Title: LOC100807194, acetyl-CoA C-acyltransferase in Glycine max [A0A0R0EJP3]

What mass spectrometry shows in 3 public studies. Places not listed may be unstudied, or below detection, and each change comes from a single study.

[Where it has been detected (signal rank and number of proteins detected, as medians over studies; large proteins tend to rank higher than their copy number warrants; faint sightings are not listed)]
radicle	no. 390 of 3100 (1 study)
leaf	no. 460 of 850 (1 study)
leaf (Glycine max with Tetranychus urticae)	no. 490 of 840 (1 study)
alternative protein food	no. 1400 of 4300 (1 study)